**Water-insoluble versus water-soluble proteins in the aged rhesus macaque lens nucleus**

Lens nuclei from female rhesus macaques aged 14–16 years were separated into a water-soluble supernatant and an SDS-dissolved insoluble pellet, which are compared here. In the ageing lens, crystallins and other long-lived cytosolic proteins accumulate modifications such as deamidation and oxidation, which can drive them out of solution.

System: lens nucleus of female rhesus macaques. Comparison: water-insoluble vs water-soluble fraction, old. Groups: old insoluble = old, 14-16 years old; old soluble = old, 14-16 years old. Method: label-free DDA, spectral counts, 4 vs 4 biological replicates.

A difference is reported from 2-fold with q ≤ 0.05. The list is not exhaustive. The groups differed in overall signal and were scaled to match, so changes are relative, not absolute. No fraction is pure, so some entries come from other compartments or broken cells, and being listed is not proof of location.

Of 412 proteins tested, 27 were higher and 31 lower in “old insoluble” than in “old soluble”.

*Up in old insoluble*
Gap junction protein (GJA8): 35×, 4/4 agree; Beaded filament structural protein 2 (BFSP2): 12×, 4/4 agree; Cofilin-2 (CFL2): 9.1×, 4/4 agree; Erythrocyte membrane protein band 4.1 like 2 (EPB41L2): 9×, 4/4 agree; Filensin (BFSP1): 8.9×, 4/4 agree; Alpha-1,4 glucan phosphorylase (PYGB): 7.6×, 4/4 agree; RAB6A, member RAS onco family (RAB6A): 6.9×, 4/4 agree; T-complex protein 1 subunit eta (CCT7): 6.9×, 4/4 agree; Rac family small GTPase 1 (RAC1): 5.1×, 4/4 agree; Catenin beta-1 (CTNNB1): 4.8×, 4/4 agree; ATP-dependent 6-phosphofructokinase (PFKL): 4.7×, 4/4 agree; Tudor domain-containing protein 7 (TDRD7): 4.7×, 4/4 agree; Ras homolog family member A (RHOA): 4.7×, 4/4 agree; Dynein cytoplasmic 1 heavy chain 1 (DYNC1H1): 3.7×, 4/4 agree; Plectin (PLEC): 3.4×, 4/4 agree; Glucose-6-phosphate 1-dehydrogenase (G6PD): 3.4×, 4/4 agree; Aminopeptidase (NPEPPS): 3.1×, 4/4 agree.
ATP-dependent RNA helicase (EIF4A2): 2.7×, 4/4 agree; Ankyrin 2 (ANK2): 2.5×, 4/4 agree; ARVCF delta catenin family member (ARVCF): 2.5×, 4/4 agree.

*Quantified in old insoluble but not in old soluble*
Solute carrier family 2, facilitated glucose transporter member 1 (SLC2A1): 4/4 replicates; Aquaporin-5 (AQP5): 4/4 replicates; Neuronal cell adhesion molecule (NRCAM): 4/4 replicates; Periaxin (PRX): 4/4 replicates; Gap junction protein (GJA3): 4/4 replicates; Lactase like (LCTL): 4/4 replicates; Limbic system associated membrane protein (LSAMP): 4/4 replicates.

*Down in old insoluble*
Adenosylhomocysteinase (AHCY): 8.8×, 4/4 agree; Peptidyl-prolyl cis-trans isomerase A (PPIA): 7.7×, 4/4 agree; Malate dehydrogenase (MDH1): 6.5×, 4/4 agree; 2-iminobutanoate/2-iminopropanoate deaminase (RIDA): 5.7×, 4/4 agree; Heat shock cognate 71 kDa protein isoform 1 (HSPA8): 5.5×, 4/4 agree; protein deglycase (PARK7): 5.4×, 4/4 agree; Crystallin gamma S (CRYGS): 4.9×, 4/4 agree; Gamma-crystallin C (CRYGC): 4.9×, 4/4 agree; ATP-dependent (S)-NAD(P)H-hydrate dehydratase (NAXD): 4.7×, 4/4 agree; Serpin family B member 1 (SERPINB1): 4.3×, 4/4 agree; Ubiquitin carboxyl-terminal hydrolase (UCHL1): 4.2×, 4/4 agree; Crystallin gamma B (CRYGB): 4.1×, 4/4 agree; Nucleoside diphosphate kinase (NME2): 4×, 4/4 agree; Glutathione peroxidase (GPX1): 3.9×, 4/4 agree; Beta/gamma crystallin 'Greek key' domain-containing protein (LOC711450): 3.9×, 4/4 agree; Crystallin gamma D (CRYGD): 3.8×, 4/4 agree; Crystallin beta B1 (CRYBB1): 3.8×, 4/4 agree; Phosphatidylethanolamine binding protein 1 (PEBP1): 3.7×, 4/4 agree; Serpin family B member 6 (SERPINB6): 3.5×, 4/4 agree; Transketolase (TKT): 2.9×, 4/4 agree; Ubiquitin-like domain-containing protein (UBC): 2.8×, 4/4 agree; Crystallin beta A1 (CRYBA1): 2.8×, 4/4 agree; Phosphoglycerate mutase (PGAM1): 2.8×, 4/4 agree; Crystallin beta A4 (CRYBA4): 2.7×, 4/4 agree; Crystallin beta B2 (CRYBB2): 2.7×, 4/4 agree; Superoxide dismutase [Cu-Zn] (SOD1): 2.6×, 4/4 agree; Crystallin beta B3 (CRYBB3): 2.5×, 4/4 agree; 6-phosphogluconate dehydrogenase, decarboxylating (PGD): 2.4×, 4/4 agree.
Phosphoglycerate kinase (PGK1): 2.4×, 4/4 agree; Fatty acid binding protein 5 (FABP5): 2.1×, 4/4 agree; Glutathione synthetase (GSS): 2×, 4/4 agree.

Membrane proteins (connexins, aquaporin-5, GLUT1), beaded filament proteins and membrane-skeleton components are concentrated in the insoluble fraction. Beta- and gamma-crystallins are relatively enriched in the soluble fraction.